# Cold agitated versus room-temperature storage of human platelet concentrates: small molecules at day 7

Matched units split from pooled human buffy-coat platelet concentrates were stored for seven days at 4 °C with agitation or at the standard 22 °C with agitation. Extracts of the whole concentrate were then compared by liquid chromatography–mass spectrometry in positive ion mode. Glutathione is the main small-molecule antioxidant of cells and is built from glutamate, cysteine and glycine.

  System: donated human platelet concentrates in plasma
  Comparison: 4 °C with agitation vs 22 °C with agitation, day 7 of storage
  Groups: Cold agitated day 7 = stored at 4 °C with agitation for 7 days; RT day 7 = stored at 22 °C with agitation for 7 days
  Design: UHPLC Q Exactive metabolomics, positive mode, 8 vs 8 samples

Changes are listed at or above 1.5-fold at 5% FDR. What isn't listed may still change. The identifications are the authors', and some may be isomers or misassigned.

Of 92 compounds tested, 6 were higher and 7 lower in “Cold agitated day 7” than in “RT day 7”.

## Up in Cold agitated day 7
Glutathione: 5.1×; gamma-Glutamylglutamine: 4.8×; IMP: 2.7×; 5-Hydroxyisouric acid: 2.7×; Glutamine: 2.5×; Cystine: 2.4×.

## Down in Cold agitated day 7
Cytidine: 9.6×; Indoxyl: 2.8×; 5,6-Dihydrouracil: 2.4×; Choline: 2×; Xanthine: 1.8×; Arginine: 1.6×; Glutamic acid: 1.6×.

Glutathione, gamma-glutamylglutamine, glutamine and cystine are all higher in the cold-stored units, which fits a better-preserved glutathione pool and less glutamine use. Cytidine is about ten-fold lower in the cold. Xanthine and 5,6-dihydrouracil, both breakdown products of nucleobases, are also lower in the cold.